# Phosphatidylcholine species in mock-infected, serum-starved human foreskin fibroblasts

Confluent human foreskin fibroblasts were held in serum-free medium and mock-infected, then harvested 72 hours later, in parallel with cells infected with human cytomegalovirus. Lipids were extracted with chloroform and phosphatidylcholine (PC) species were measured by reverse-phase LC-MS/MS. Each PC is named by the total carbons and double bonds in its two fatty acyl tails.

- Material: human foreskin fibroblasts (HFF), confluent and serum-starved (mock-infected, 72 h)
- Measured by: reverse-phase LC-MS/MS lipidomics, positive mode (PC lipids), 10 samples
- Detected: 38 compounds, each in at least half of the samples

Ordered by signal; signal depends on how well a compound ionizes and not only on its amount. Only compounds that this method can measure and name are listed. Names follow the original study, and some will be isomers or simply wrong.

- PC 34:1
- PC 36:2
- PC 32:1
- PC 34:2
- PC 36:1
- PC 32:0
- PC 30:0
- PC 36:4
- PC 38:5
- PC 36:3
- PC 38:4
- PC 38:3
- PC 34:0
- PC 32:2
- PC 34:3
- PC 38:6
- PC 36:5
- PC 40:7
- PC 40:5
- PC 40:4
- PC 40:3
- PC 38:1
- PC 40:2
- PC 34:4
- PC 42:4
- PC 42:6
- PC 42:5
- PC 42:2
- PC 42:3
- PC 44:6
- PC 44:5
- PC 42:1
- PC 44:2
- PC 28:1
- PC 46:5
- PC 46:4
- PC 46:3
- PC 48:6

Signal is dominated by PCs with 32 to 36 tail carbons and one or two double bonds, such as PC 34:1 and PC 36:2, consistent with palmitate, stearate and oleate tails. Species with 44 or more carbons, which must carry at least one very long chain fatty acid, give only trace signal. Each culture was extracted as duplicate wells, so there are fewer independent samples than replicates.